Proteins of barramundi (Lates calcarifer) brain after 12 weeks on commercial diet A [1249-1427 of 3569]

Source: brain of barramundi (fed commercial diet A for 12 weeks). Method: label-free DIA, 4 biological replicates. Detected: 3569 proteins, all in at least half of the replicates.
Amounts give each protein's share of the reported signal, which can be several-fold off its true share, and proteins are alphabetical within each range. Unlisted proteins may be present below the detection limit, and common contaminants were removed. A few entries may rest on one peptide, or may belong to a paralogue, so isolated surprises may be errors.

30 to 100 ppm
{"Id": "A0A4W6BN93", "Protein name": "Endoplasmic reticulum junction formation protein lunapark"}
{"Id": "A0A4W6BT56", "Protein name": "Microtubule-associated protein"}
{"Id": "A0A4W6BT69", "Protein name": "Uncharacterized protein"}
{"Id": "A0A4W6C183", "Protein name": "LIM zinc-binding domain-containing protein"}
{"Id": "A0A4W6C6C0", "Protein name": "Zinc finger piccolo-type domain-containing protein"}
{"Id": "A0A4W6C6U3", "Protein name": "Serpin domain-containing protein"}
{"Id": "A0A4W6CAT8", "Protein name": "Hydroxysteroid (17-beta) dehydrogenase 4"}
{"Id": "A0A4W6CCH3", "Protein name": "Oxytocin"}
{"Id": "A0A4W6CFJ0", "Protein name": "Myosin light chain 3"}
{"Id": "A0A4W6D671", "Protein name": "Peptidase A1 domain-containing protein"}
{"Id": "A0A4W6DIZ9", "Protein name": "Spectrin beta, non-erythrocytic 5"}
{"Id": "A0A4W6DQ46", "Protein name": "ATP synthase membrane subunit j"}
{"Id": "A0A4W6DRN8", "Protein name": "Si:ch211-168d1.3"}
{"Id": "A0A4W6E562", "Protein name": "Calcium-transporting ATPase (EC 7.2.2.10)"}
{"Id": "A0A4W6F083", "Protein name": "Polyadenylate-binding protein (PABP)"}
{"Id": "A0A4W6FEZ0", "Protein name": "non-specific serine/threonine protein kinase (EC 2.7.11.1)"}
{"Id": "A0A4W6FG77", "Protein name": "RING-type E3 ubiquitin transferase (EC 2.3.2.27)"}
{"Id": "A0A4W6FR66", "Protein name": "Fatty acid synthase (EC 2.3.1.85) (EC 3.1.2.14)"}
{"Id": "A0A4W6FTB3", "Protein name": "Uncharacterized protein"}
{"Id": "A0A4W6FUT4", "Protein name": "Pentraxin"}
{"Id": "A0A4W6G084", "Protein name": "Serpin B6"}
{"Id": "A0A4W6G6B3", "Protein name": "VWFA domain-containing protein"}
{"Id": "ABHD11", "Protein name": "sn-1-specific diacylglycerol lipase ABHD11 (EC 3.1.1.116) (Alpha/beta hydrolase domain-containing protein 11)"}
{"Id": "ACACA", "Protein name": "acetyl-CoA carboxylase (EC 6.4.1.2)"}
{"Id": "ACADVL", "Protein name": "Very long-chain specific acyl-CoA dehydrogenase, mitochondrial (EC 1.3.8.9)"}
{"Id": "ACO1", "Protein name": "Aconitase 1"}
{"Id": "ADRM1", "Protein name": "ADRM1 26S proteasome ubiquitin receptor"}
{"Id": "AGO2", "Protein name": "Protein argonaute-2 (Argonaute2) (EC 3.1.26.n2) (Eukaryotic translation initiation factor 2C 2) (eIF-2C 2) (eIF2C 2) (Protein slicer)"}
{"Id": "AIP", "Protein name": "peptidylprolyl isomerase (EC 5.2.1.8)"}
{"Id": "AK2", "Protein name": "Adenylate kinase 2, mitochondrial (AK 2) (EC 2.7.4.3) (ATP-AMP transphosphorylase 2) (ATP:AMP phosphotransferase) (Adenylate monophosphate kinase)"}
{"Id": "ANXA5", "Protein name": "Annexin"}
{"Id": "ANXA6", "Protein name": "Annexin"}
{"Id": "AP3M2", "Protein name": "AP-3 complex subunit mu-2"}
{"Id": "APLP1", "Protein name": "Amyloid beta precursor like protein 1"}
{"Id": "APMAP", "Protein name": "Adipocyte plasma membrane-associated protein"}
{"Id": "APPL1", "Protein name": "Adaptor protein, phosphotyrosine interaction, PH domain and leucine zipper containing 1"}
{"Id": "ARL2", "Protein name": "ADP-ribosylation factor-like protein 2"}
{"Id": "ARL8B", "Protein name": "ADP-ribosylation factor-like 8Ba (ADP-ribosylation factor-like protein 8B-A)"}
{"Id": "ARPC4", "Protein name": "Actin-related protein 2/3 complex subunit 4"}
{"Id": "ATP2A2", "Protein name": "Calcium-transporting ATPase (EC 7.2.2.10)"}
{"Id": "bcam", "Protein name": "Basal cell adhesion molecule (Lutheran blood group) (Basal cell adhesion molecule isoform X1)"}
{"Id": "BCAP31", "Protein name": "Endoplasmic reticulum transmembrane protein"}
{"Id": "BOLA2", "Protein name": "BolA family member 2 (BolA-like protein 2 isoform X2)"}
{"Id": "C11orf54", "Protein name": "Chromosome 11 open reading frame 54 (Ester hydrolase C11orf54 homolog)"}
{"Id": "C2CD5", "Protein name": "C2 calcium dependent domain containing 5"}
{"Id": "calr3a", "Protein name": "Calreticulin"}
{"Id": "CAMKV", "Protein name": "CaM kinase like vesicle associated (CaM kinase-like vesicle-associated protein)"}
{"Id": "CAP2", "Protein name": "Adenylyl cyclase-associated protein"}
{"Id": "CAT", "Protein name": "Catalase (EC 1.11.1.6)"}
{"Id": "CBS", "Protein name": "Cystathionine beta-synthase (EC 4.2.1.22)"}
{"Id": "cd44b", "Protein name": "CD44 antigen"}
{"Id": "cdc42", "Protein name": "Cell division control protein 42 homolog (EC 3.6.5.2)"}
{"Id": "CDH2", "Protein name": "Cadherin 2"}
{"Id": "CELF2", "Protein name": "Cugbp, Elav-like family member 2"}
{"Id": "CHKB", "Protein name": "ethanolamine kinase (EC 2.7.1.82)"}
{"Id": "COQ9", "Protein name": "Ubiquinone biosynthesis protein"}
{"Id": "CORO7", "Protein name": "Coronin"}
{"Id": "CRKL", "Protein name": "Crk-like protein (V-crk avian sarcoma virus CT10 oncogene homolog-like)"}
{"Id": "CRP", "Protein name": "Pentraxin family member"}
{"Id": "CRYAB", "Protein name": "Alpha-crystallin B chain (Alpha(B)-crystallin)"}
{"Id": "CRYZ", "Protein name": "Crystallin, zeta (quinone reductase) (Quinone oxidoreductase)"}
{"Id": "CSE1L", "Protein name": "Exportin-2 (Chromosome segregation 1-like protein) (Importin-alpha re-exporter)"}
{"Id": "CSNK2B", "Protein name": "Casein kinase II subunit beta (CK II beta)"}
{"Id": "CTBP2", "Protein name": "C-terminal binding protein 2a"}
{"Id": "CYRIB", "Protein name": "CYFIP-related Rac1 interactor B (Family with sequence similarity 49 member Bb)"}
{"Id": "DCTN4", "Protein name": "Dynactin subunit 4"}
{"Id": "DDB1", "Protein name": "Damage-specific DNA binding protein 1"}
{"Id": "DHRS1", "Protein name": "Dehydrogenase/reductase (SDR family) member 1 (Dehydrogenase/reductase SDR family member 1)"}
{"Id": "DLG3", "Protein name": "Discs large MAGUK scaffold protein 3"}
{"Id": "DNAJC5", "Protein name": "DnaJ homolog subfamily C member 5 (Cysteine string protein)"}
{"Id": "DPP10", "Protein name": "Dipeptidyl peptidase like 10"}
{"Id": "DPP6", "Protein name": "A-type potassium channel modulatory protein DPP6 (Dipeptidyl aminopeptidase-like protein 6) (Dipeptidyl peptidase 6) (Dipeptidyl peptidase VI)"}
{"Id": "EPYC", "Protein name": "Epiphycan"}
{"Id": "FAM91A1", "Protein name": "Family with sequence similarity 91 member A1"}
{"Id": "FTO", "Protein name": "Alpha-ketoglutarate-dependent dioxygenase FTO"}
{"Id": "GAP43", "Protein name": "Neuromodulin (Axonal membrane protein GAP-43) (Growth-associated protein 43)"}
{"Id": "GLIPR2", "Protein name": "GLI pathogenesis-related 2, like"}
{"Id": "GRID2", "Protein name": "Glutamate receptor"}
{"Id": "gstt1a", "Protein name": "glutathione transferase (EC 2.5.1.18)"}
{"Id": "H6WJI5", "Protein name": "Serotransferrin"}
{"Id": "HADH", "Protein name": "3-hydroxyacyl-CoA dehydrogenase (EC 1.1.1.35)"}
{"Id": "HNRNPR", "Protein name": "Heterogeneous nuclear ribonucleoprotein R"}
{"Id": "HYCC2", "Protein name": "Hyccin PI4KA lipid kinase complex subunit 2 (Protein FAM126B isoform X3)"}
{"Id": "IGSF3", "Protein name": "Immunoglobulin superfamily, member 3"}
{"Id": "INPP5A", "Protein name": "inositol-polyphosphate 5-phosphatase (EC 3.1.3.56)"}
{"Id": "IQSEC1", "Protein name": "IQ motif and Sec7 domain ArfGEF 1"}
{"Id": "itgav", "Protein name": "Integrin alpha-V isoform X1 (Integrin, alpha V)"}
{"Id": "KCTD12", "Protein name": "BTB/POZ domain-containing protein KCTD12.1 (Potassium channel tetramerisation domain containing 12.1)"}
{"Id": "KPNA3", "Protein name": "Importin subunit alpha"}
{"Id": "LLGL1", "Protein name": "LLGL scribble cell polarity complex component 1"}
{"Id": "LOC108872939", "Protein name": "1-phosphatidylinositol 4,5-bisphosphate phosphodiesterase (EC 3.1.4.11)"}
{"Id": "LOC108874859", "Protein name": "Obg-like ATPase 1"}
{"Id": "LOC108875401", "Protein name": "Guanine nucleotide binding protein (G protein), alpha inhibiting activity polypeptide 1"}
{"Id": "LOC108876348", "Protein name": "Peptidase inhibitor 16"}
{"Id": "LOC108878465", "Protein name": "AP2-associated protein kinase 1 isoform X1"}
{"Id": "LOC108880692", "Protein name": "Nectin-2 isoform X1 (Si:ch73-22o12.1)"}
{"Id": "LOC108883778", "Protein name": "Coagulation factor XIII B chain isoform X1"}
{"Id": "LOC108885976", "Protein name": "Calcium binding and coiled-coil domain 1b (Calcium-binding and coiled-coil domain-containing protein 1)"}
{"Id": "LOC108888429", "Protein name": "Ig-like domain-containing protein"}
{"Id": "LOC108895335", "Protein name": "RAB1A, member RAS oncogene family b (Ras-related protein ORAB-1)"}
{"Id": "LOC108895847", "Protein name": "Alpha-1-antitrypsin homolog"}
{"Id": "LOC108897929", "Protein name": "Alcohol dehydrogenase 1"}
{"Id": "LOC108898287", "Protein name": "Cystatin-B"}
{"Id": "LOC108900351", "Protein name": "Hippocalcin-like protein 4"}
{"Id": "LOC108901835", "Protein name": "C-type lectin domain-containing protein"}
{"Id": "LOC108903070", "Protein name": "Prostaglandin reductase 1"}
{"Id": "LONP1", "Protein name": "Lon protease homolog, mitochondrial (EC 3.4.21.53)"}
{"Id": "magoh", "Protein name": "Mago homolog B, exon junction complex subunit (Protein mago nashi homolog)"}
{"Id": "map6b", "Protein name": "Microtubule associated protein 6 (Microtubule-associated protein 6 homolog isoform X1)"}
{"Id": "marcksl1a", "Protein name": "MARCKS-like 1a (MARCKS-related protein 1-A)"}
{"Id": "MED12", "Protein name": "60S ribosomal protein L36a (Mediator complex subunit 12)"}
{"Id": "MPP3", "Protein name": "MAGUK p55 scaffold protein 3 (MAGUK p55 subfamily member 3 isoform X1)"}
{"Id": "MSN", "Protein name": "Moesin a"}
{"Id": "MTCH2", "Protein name": "Mitochondrial carrier homolog 2"}
{"Id": "NAP1L1", "Protein name": "Nucleosome assembly protein 1-like 1"}
{"Id": "NBEA", "Protein name": "Neurobeachin a"}
{"Id": "NCALD", "Protein name": "Neurocalcin-delta A"}
{"Id": "NDUFB6", "Protein name": "NADH dehydrogenase [ubiquinone] 1 beta subcomplex subunit 6 (Complex I-B17) (NADH-ubiquinone oxidoreductase B17 subunit)"}
{"Id": "NDUFS5", "Protein name": "NADH dehydrogenase [ubiquinone] iron-sulfur protein 5 (Complex I-15 kDa) (NADH-ubiquinone oxidoreductase 15 kDa subunit)"}
{"Id": "NFASC", "Protein name": "Neurofascin homolog (chicken) a"}
{"Id": "OXCT1", "Protein name": "Succinyl-CoA:3-ketoacid-coenzyme A transferase (EC 2.8.3.5)"}
{"Id": "PDE2A", "Protein name": "Phosphodiesterase (EC 3.1.4.-)"}
{"Id": "pfn1", "Protein name": "Profilin"}
{"Id": "PGAM2", "Protein name": "Phosphoglycerate mutase (EC 5.4.2.11) (EC 5.4.2.4)"}
{"Id": "PI4KA", "Protein name": "1-phosphatidylinositol 4-kinase (EC 2.7.1.67)"}
{"Id": "PITPNC1", "Protein name": "Phosphatidylinositol transfer protein cytoplasmic 1"}
{"Id": "PITRM1", "Protein name": "Pitrilysin metalloproteinase 1"}
{"Id": "PPM1E", "Protein name": "Protein phosphatase 1E (Protein phosphatase, Mg2+/Mn2+ dependent, 1E)"}
{"Id": "ppp1caa", "Protein name": "Serine/threonine-protein phosphatase (EC 3.1.3.16)"}
{"Id": "ppp3cca", "Protein name": "Serine/threonine-protein phosphatase (EC 3.1.3.16)"}
{"Id": "PSMC4", "Protein name": "26S proteasome regulatory subunit 6B isoform X1 (Proteasome 26S subunit, ATPase 4)"}
{"Id": "PSMD12", "Protein name": "Proteasome 26S subunit, non-ATPase 12"}
{"Id": "PSMD4", "Protein name": "26S proteasome non-ATPase regulatory subunit 4 (26S proteasome regulatory subunit RPN10)"}
{"Id": "PSMD8", "Protein name": "26S proteasome non-ATPase regulatory subunit 8"}
{"Id": "PSMF1", "Protein name": "Proteasome inhibitor PI31 subunit"}
{"Id": "RAB33A", "Protein name": "RAB33A, member RAS oncogene family"}
{"Id": "RABGGTA", "Protein name": "Geranylgeranyl transferase type-2 subunit alpha (EC 2.5.1.60) (Geranylgeranyl transferase type II subunit alpha)"}
{"Id": "rad23ab", "Protein name": "UV excision repair protein RAD23"}
{"Id": "RALA", "Protein name": "V-ral simian leukemia viral oncogene homolog Aa (ras related)"}
{"Id": "RELCH", "Protein name": "RAB11 binding and LisH domain, coiled-coil and HEAT repeat containing"}
{"Id": "RGS7", "Protein name": "Regulator of G protein signaling 7"}
{"Id": "RPL13A", "Protein name": "Large ribosomal subunit protein uL13 (60S ribosomal protein L13a)"}
{"Id": "RPL14", "Protein name": "Large ribosomal subunit protein eL14 (60S ribosomal protein L14)"}
{"Id": "RPL27A", "Protein name": "Large ribosomal subunit protein uL15 (60S ribosomal protein L27a)"}
{"Id": "RPL38", "Protein name": "Large ribosomal subunit protein eL38 (60S ribosomal protein L38)"}
{"Id": "RPLP0", "Protein name": "60S acidic ribosomal protein P0"}
{"Id": "RPS18", "Protein name": "Small ribosomal subunit protein uS13 (40S ribosomal protein S18)"}
{"Id": "RPS27", "Protein name": "40S ribosomal protein S27"}
{"Id": "SAMM50", "Protein name": "Sorting and assembly machinery component 50 homolog B (Sorting and assembly machinery component 50 homolog, like)"}
{"Id": "SCN8A", "Protein name": "Sodium channel protein"}
{"Id": "SELENBP1", "Protein name": "Methanethiol oxidase (MTO) (EC 1.8.3.4) (Selenium-binding protein 1)"}
{"Id": "SEPTIN2", "Protein name": "Septin"}
{"Id": "SGTA", "Protein name": "Small glutamine rich tetratricopeptide repeat co-chaperone alpha"}
{"Id": "SH3BGRL", "Protein name": "SH3 domain-binding glutamic acid-rich-like protein"}
{"Id": "si:dkey-256h2.1", "Protein name": "Si:dkey-256h2.1"}
{"Id": "SLC27A1", "Protein name": "long-chain-fatty-acid--CoA ligase (EC 6.2.1.3) (Long-chain-fatty-acid--CoA ligase)"}
{"Id": "SNX6", "Protein name": "Sorting nexin"}
{"Id": "SRC", "Protein name": "Tyrosine-protein kinase (EC 2.7.10.2)"}
{"Id": "sri", "Protein name": "Sorcin"}
{"Id": "SRSF3", "Protein name": "Serine and arginine rich splicing factor 3"}
{"Id": "STX12", "Protein name": "Syntaxin-12"}
{"Id": "tgm2l", "Protein name": "Protein-glutamine gamma-glutamyltransferase 2 (Transglutaminase 2, like)"}
{"Id": "THUMPD3", "Protein name": "THUMP domain containing 3 (THUMP domain-containing protein 3)"}
{"Id": "tmpob", "Protein name": "Thymopoietin b"}
{"Id": "TSFM", "Protein name": "Elongation factor Ts, mitochondrial (EF-Ts) (EF-TsMt)"}
{"Id": "TWF1", "Protein name": "Twinfilin-1"}
{"Id": "UBE2D3", "Protein name": "Ubiquitin-conjugating enzyme E2 D2 isoform X1 (Ubiquitin-conjugating enzyme E2D 3)"}
{"Id": "UBLCP1", "Protein name": "Ubiquitin-like domain-containing CTD phosphatase 1 (EC 3.1.3.16) (Nuclear proteasome inhibitor UBLCP1)"}
{"Id": "UFD1", "Protein name": "Ubiquitin recognition factor in ER associated degradation 1"}
{"Id": "UQCRQ", "Protein name": "Cytochrome b-c1 complex subunit 8 (Complex III subunit 8)"}
{"Id": "VMA21", "Protein name": "Vacuolar ATPase assembly factor VMA21 (Vacuolar ATPase assembly integral membrane protein vma21)"}
{"Id": "VMP1", "Protein name": "Vacuole membrane protein 1"}
{"Id": "vwa10.2", "Protein name": "von Willebrand factor A domain containing 10, tandem duplicate 1 (von Willebrand factor A domain-containing protein 7)"}
{"Id": "WARS1", "Protein name": "Tryptophan--tRNA ligase, cytoplasmic (EC 6.1.1.2) (Tryptophanyl-tRNA synthetase)"}
{"Id": "WDR47", "Protein name": "WD repeat domain 47"}
{"Id": "zgc:162396", "Protein name": "Methyltransferase DDB_G0268948 (Zgc:162396)"}
{"Id": "zgc:194209", "Protein name": "Adipocyte plasma membrane-associated protein (Zgc:194209)"}
{"Id": "zgc:63587", "Protein name": "Zgc:63587"}
{"Id": "zmp:0000000755", "Protein name": "Phosphofurin acidic cluster sorting protein 2"}